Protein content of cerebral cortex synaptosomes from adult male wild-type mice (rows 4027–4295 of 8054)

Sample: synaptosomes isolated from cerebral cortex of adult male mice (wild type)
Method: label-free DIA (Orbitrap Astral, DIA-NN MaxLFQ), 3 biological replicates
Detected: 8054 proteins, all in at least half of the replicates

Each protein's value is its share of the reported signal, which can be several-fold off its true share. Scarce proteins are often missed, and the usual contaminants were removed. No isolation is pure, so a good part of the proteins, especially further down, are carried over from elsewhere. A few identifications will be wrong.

4027. G6pc3 [Q6NSQ9] [12 ppm]
4028. Abl2 [Q4JIM5] [12 ppm]
4029. Snrpd1 [P62315] [12 ppm]
4030. Slc20a2 [Q80UP8] [12 ppm]
4031. Uap1 [Q91YN5] [12 ppm]
4032. Tmcc2 [Q80W04] [12 ppm]
4033. Ube2d1 [P61080] [12 ppm]
4034. Thrap3 [Q569Z6] [12 ppm]
4035. Tsc22d2 [E9Q7M2] [12 ppm]
4036. Shfl [Q8CAK3] [12 ppm]
4037. Bckdk [O55028] [12 ppm]
4038. Lzts1 [P60853] [12 ppm]
4039. Cd63 [P41731] [12 ppm]
4040. Ap1s2 [Q9DB50] [12 ppm]
4041. Ica1 [P97411] [12 ppm]
4042. Map4k3 [Q99JP0] [12 ppm]
4043. Csk [P41241] [12 ppm]
4044. Scn8a [Q9WTU3] [12 ppm]
4045. Slc14a1 [Q8VHL0] [12 ppm]
4046. Rufy1 [Q8BIJ7] [12 ppm]
4047. Cox15 [Q8BJ03] [12 ppm]
4048. Dpp8 [Q80YA7] [12 ppm]
4049. Clvs2 [Q8BG92] [12 ppm]
4050. Atp11b [Q6DFW5] [12 ppm]
4051. Xpo5 [Q924C1] [12 ppm]
4052. Ctps2 [P70303] [12 ppm]
4053. Tyro3 [P55144] [12 ppm]
4054. Rock1 [P70335] [12 ppm]
4055. Stambp [Q9CQ26] [12 ppm]
4056. Edil3 [O35474] [12 ppm]
4057. Crybb1 [Q9WVJ5] [12 ppm]
4058. Hddc2 [Q3SXD3] [12 ppm]
4059. Mrps28 [Q9CY16] [12 ppm]
4060. Sh3bp4 [Q921I6] [12 ppm]
4061. Tmem167a [Q9CR64] [12 ppm]
4062. Cutc [Q9D8X1] [12 ppm]
4063. Ccdc51 [Q3URS9] [12 ppm]
4064. Dhcr24 [Q8VCH6] [12 ppm]
4065. Ranbp9 [P69566] [12 ppm]
4066. Pals1 [Q9JLB2] [12 ppm]
4067. Fkbp15 [Q6P9Q6] [12 ppm]
4068. Sh2d3c [Q9QZS8] [12 ppm]
4069. Ccdc85a [Q5SP85] [12 ppm]
4070. Aldh3b1 [Q80VQ0] [12 ppm]
4071. Rabgap1l [A6H6A9] [12 ppm]
4072. Ppip5k1 [A2ARP1] [12 ppm]
4073. Ddi2 [A2ADY9] [12 ppm]
4074. Smad4 [P97471] [12 ppm]
4075. Lrrc24 [Q8BHA1] [12 ppm]
4076. Akt1s1 [Q9D1F4] [12 ppm]
4077. Grip2 [12 ppm]
4078. Ralbp1 [Q62172] [12 ppm]
4079. Glrx2 [Q923X4] [12 ppm]
4080. Prpf4 [Q9DAW6] [12 ppm]
4081. Lmtk3 [Q5XJV6] [12 ppm]
4082. Banf1 [O54962] [12 ppm]
4083. Mrpl11 [Q9CQF0] [12 ppm]
4084. Tnfaip8 [Q921Z5] [12 ppm]
4085. Serpinf1 [P97298] [12 ppm]
4086. Gstt1 [Q64471] [12 ppm]
4087. Supt16h [Q920B9] [12 ppm]
4088. Disp2 [Q8CIP5] [12 ppm]
4089. Lmnb1 [P14733] [12 ppm]
4090. Polg2 [Q9QZM2] [12 ppm]
4091. Mlst8 [Q9DCJ1] [12 ppm]
4092. Stxbp2 [Q64324] [12 ppm]
4093. Plpp6 [Q9D4F2] [12 ppm]
4094. Tmtc3 [Q8BRH0] [12 ppm]
4095. Ptp4a3 [Q9D658] [12 ppm]
4096. Zyx [Q62523] [12 ppm]
4097. Sh2d5 [Q8JZW5] [12 ppm]
4098. Msrb2 [Q78J03] [12 ppm]
4099. Mars2 [Q499X9] [12 ppm]
4100. Api5 [O35841] [12 ppm]
4101. Ptpn3 [A2ALK8] [12 ppm]
4102. Kif21b [Q9QXL1] [12 ppm]
4103. Smpdl3b [P58242] [12 ppm]
4104. Ptpn12 [P35831] [12 ppm]
4105. Sh3bp1 [P55194] [12 ppm]
4106. Garnl3 [Q3V0G7] [12 ppm]
4107. Rb1cc1 [Q9ESK9] [12 ppm]
4108. Bid [P70444] [12 ppm]
4109. Egfr [Q01279] [12 ppm]
4110. Ube2h [P62257] [12 ppm]
4111. Papss1 [Q60967] [12 ppm]
4112. Snrpa [Q62189] [12 ppm]
4113. Naaa [Q9D7V9] [12 ppm]
4114. Gpr162 [Q3UN16] [12 ppm]
4115. Ptdss2 [Q9Z1X2] [12 ppm]
4116. Abraxas2 [Q3TCJ1] [12 ppm]
4117. Sdc4 [O35988] [12 ppm]
4118. Itga6 [Q61739] [12 ppm]
4119. Fam151b [D3YUE4] [12 ppm]
4120. Prag1 [Q571I4] [11 ppm]
4121. Naprt [Q8CC86] [11 ppm]
4122. Ubxn7 [Q6P5G6] [11 ppm]
4123. Rims3 [Q80U57] [11 ppm]
4124. Luzp1 [Q8R4U7] [11 ppm]
4125. Mrpl48 [Q8JZS9] [11 ppm]
4126. Pik3cd [O35904] [11 ppm]
4127. Slc7a4 [Q8BLQ7] [11 ppm]
4128. Nudcd2 [Q9CQ48] [11 ppm]
4129. Fgfr3 [Q61851] [11 ppm]
4130. Arhgdib [Q61599] [11 ppm]
4131. Nudt18 [Q3U2V3] [11 ppm]
4132. Zfyve27 [Q3TXX3] [11 ppm]
4133. Wdr20 [Q9D5R2] [11 ppm]
4134. Cenpv [Q9CXS4] [11 ppm]
4135. C2cd2 [E9Q3C1] [11 ppm]
4136. Rgs9 [O54828] [11 ppm]
4137. Lamtor4 [Q8CF66] [11 ppm]
4138. Ap5z1 [Q3U829] [11 ppm]
4139. Asic2 [Q925H0] [11 ppm]
4140. Pdlim5 [Q8CI51] [11 ppm]
4141. Lmo7 [11 ppm]
4142. Nav3 [Q80TN7] [11 ppm]
4143. Smg8 [Q8VE18] [11 ppm]
4144. Cpne9 [Q1RLL3] [11 ppm]
4145. Ca11 [O70354] [11 ppm]
4146. Sidt1 [Q6AXF6] [11 ppm]
4147. Dennd4a [11 ppm]
4148. Rab26 [Q504M8] [11 ppm]
4149. Hspbp1 [Q99P31] [11 ppm]
4150. Wdr59 [Q8C0M0] [11 ppm]
4151. Rbck1 [Q9WUB0] [11 ppm]
4152. Vsir [Q9D659] [11 ppm]
4153. Esyt2 [Q3TZZ7] [11 ppm]
4154. Dock1 [Q8BUR4] [11 ppm]
4155. Fbl [P35550] [11 ppm]
4156. Tmem19 [Q91W52] [11 ppm]
4157. Slc25a16 [Q8C0K5] [11 ppm]
4158. Wwp1 [Q8BZZ3] [11 ppm]
4159. Ift22 [Q9DAI2] [11 ppm]
4160. Hs2st1 [Q8R3H7] [11 ppm]
4161. Pbdc1 [Q9D0B6] [11 ppm]
4162. Pls1 [Q3V0K9] [11 ppm]
4163. Tango2 [P54797] [11 ppm]
4164. Penk [P22005] [11 ppm]
4165. Retreg3 [Q9CQV4] [11 ppm]
4166. Naa35 [Q6PHQ8] [11 ppm]
4167. Mertk [Q60805] [11 ppm]
4168. Ptprr [Q62132] [11 ppm]
4169. Myg1 [Q9JK81] [11 ppm]
4170. Stat3 [P42227] [11 ppm]
4171. Seh1l [Q8R2U0] [11 ppm]
4172. Adpgk [Q8VDL4] [11 ppm]
4173. Alg5 [Q9DB25] [11 ppm]
4174. Stard10 [Q9JMD3] [11 ppm]
4175. Ptpre [P49446] [11 ppm]
4176. Srsf5 [O35326] [11 ppm]
4177. Golm2 [Q6P2L7] [11 ppm]
4178. Cox7a2l [11 ppm]
4179. Ahnak [11 ppm]
4180. Kcnt2 [D3Z649] [11 ppm]
4181. Lrrc20 [Q8CI70] [11 ppm]
4182. Psd2 [Q6P1I6] [11 ppm]
4183. Csad [Q9DBE0] [11 ppm]
4184. Rbfox1 [Q9JJ43] [11 ppm]
4185. Uqcc2 [Q9CQY6] [11 ppm]
4186. Ptgs1 [P22437] [11 ppm]
4187. Rpl22l1 [Q9D7S7] [11 ppm]
4188. Xrcc5 [P27641] [11 ppm]
4189. Ubash3b [Q8BGG7] [11 ppm]
4190. Zfyve19 [Q9DAZ9] [11 ppm]
4191. Ctsl [P06797] [11 ppm]
4192. Jakmip1 [Q8BVL9] [11 ppm]
4193. RtcA [Q9D7H3] [11 ppm]
4194. Nat14 [Q8BVG8] [11 ppm]
4195. Plppr1 [Q8BFZ2] [11 ppm]
4196. Kpna1 [Q60960] [11 ppm]
4197. Trim65 [Q8BFW4] [11 ppm]
4198. Lyst [P97412] [11 ppm]
4199. Eif2b1 [Q99LC8] [11 ppm]
4200. Kyat1 [Q8BTY1] [11 ppm]
4201. Memo1 [Q91VH6] [11 ppm]
4202. Mob1b [Q8BPB0] [11 ppm]
4203. Prex2 [Q3LAC4] [11 ppm]
4204. Slc25a15 [Q9WVD5] [11 ppm]
4205. Dennd10 [Q9D8N2] [11 ppm]
4206. Clmn [Q8C5W0] [11 ppm]
4207. Tceal5 [Q8CCT4] [11 ppm]
4208. Sra1 [Q80VJ2] [11 ppm]
4209. Chn1 [Q91V57] [11 ppm]
4210. Ptpru [B1AUH1] [11 ppm]
4211. Nyap1 [Q6PFX7] [11 ppm]
4212. Nherf2 [Q9JHL1] [11 ppm]
4213. Abhd17c [Q8VCV1] [11 ppm]
4214. Naa50 [Q6PGB6] [11 ppm]
4215. Stx17 [Q9D0I4] [11 ppm]
4216. Iqcb1 [Q8BP00] [11 ppm]
4217. Evi5l [11 ppm]
4218. Atxn2 [O70305] [11 ppm]
4219. Dop1a [Q8BL99] [11 ppm]
4220. Trmt10c [Q3UFY8] [11 ppm]
4221. Aup1 [P70295] [11 ppm]
4222. Mtus2 [Q3UHD3] [11 ppm]
4223. Micall1 [Q8BGT6] [11 ppm]
4224. Galc [P54818] [11 ppm]
4225. Acat3 [11 ppm]
4226. Lima1 [Q9ERG0] [11 ppm]
4227. Sf3b2 [Q3UJB0] [11 ppm]
4228. Sephs1 [Q8BH69] [11 ppm]
4229. Znf622 [Q91VY9] [11 ppm]
4230. Sec11a [Q9R0P6] [11 ppm]
4231. Tulp4 [Q9JIL5] [11 ppm]
4232. Rprd1a [Q8VDS4] [11 ppm]
4233. Mrtfa [Q8K4J6] [11 ppm]
4234. Slc25a29 [Q8BL03] [11 ppm]
4235. Prrc2a [Q7TSC1] [11 ppm]
4236. Ppp1r37 [Q8BKR5] [11 ppm]
4237. Pir [Q9D711] [11 ppm]
4238. Fubp1 [Q91WJ8] [10 ppm]
4239. Armcx3 [Q8BHS6] [10 ppm]
4240. Birc2 [Q62210] [10 ppm]
4241. Entpd5 [Q9WUZ9] [10 ppm]
4242. Ssr2 [Q9CPW5] [10 ppm]
4243. Mto1 [Q923Z3] [10 ppm]
4244. Fam91a1 [Q3UVG3] [10 ppm]
4245. Slc7a2 [P18581] [10 ppm]
4246. Tpmt [O55060] [10 ppm]
4247. Slc4a1 [P04919] [10 ppm]
4248. Tacc2 [Q9JJG0] [10 ppm]
4249. Phospho1 [Q8R2H9] [10 ppm]
4250. Ca10 [P61215] [10 ppm]
4251. Alg11 [Q3TZM9] [10 ppm]
4252. Strada [Q3UUJ4] [10 ppm]
4253. Paox [Q8C0L6] [10 ppm]
4254. Cyb5d2 [Q5SSH8] [10 ppm]
4255. Commd4 [Q9CQ02] [10 ppm]
4256. H13 [10 ppm]
4257. Cuedc2 [Q9CXX9] [10 ppm]
4258. Mindy1 [Q76LS9] [10 ppm]
4259. Tut4 [B2RX14] [10 ppm]
4260. Stam2 [O88811] [10 ppm]
4261. Pnck [Q9QYK9] [10 ppm]
4262. Gab1 [Q9QYY0] [10 ppm]
4263. Arfgap2 [Q99K28] [10 ppm]
4264. Arxes1/Arxes2 [C0HK79] [10 ppm]
4265. Pdxdc1 [Q99K01] [10 ppm]
4266. Cx3cr1 [Q9Z0D9] [10 ppm]
4267. Xkr6 [E9Q6C8] [10 ppm]
4268. Sdf2l1 [Q9ESP1] [10 ppm]
4269. Nkiras1 [Q8CEC5] [10 ppm]
4270. Gadd45gip1 [Q9CR59] [10 ppm]
4271. Trmt6 [Q8CE96] [10 ppm]
4272. Kif1b [Q60575] [10 ppm]
4273. Fkbp1b [Q9Z2I2] [10 ppm]
4274. Gale [Q8R059] [10 ppm]
4275. Sema4b [Q62179] [10 ppm]
4276. Tmem178a [Q9CZ16] [10 ppm]
4277. Cnnm2 [Q3TWN3] [10 ppm]
4278. Timm8a1 [Q9WVA2] [10 ppm]
4279. Parl [Q5XJY4] [10 ppm]
4280. Nell2 [Q61220] [10 ppm]
4281. Slc38a1 [Q8K2P7] [10 ppm]
4282. Hspa14 [Q99M31] [10 ppm]
4283. Gopc [Q8BH60] [10 ppm]
4284. Atrnl1 [Q6A051] [10 ppm]
4285. Kcnd1 [Q03719] [10 ppm]
4286. Rbmxl1 [Q91VM5] [10 ppm]
4287. Pik3cb [Q8BTI9] [10 ppm]
4288. Pfdn1 [Q9CWM4] [10 ppm]
4289. Lrfn5 [Q8BXA0] [10 ppm]
4290. Man1a2 [P39098] [10 ppm]
4291. Ubr3 [Q5U430] [10 ppm]
4292. Lias [Q99M04] [10 ppm]
4293. Cdc23 [Q8BGZ4] [10 ppm]
4294. Spata2 [Q8K004] [10 ppm]
4295. Ddx17 [Q501J6] [10 ppm]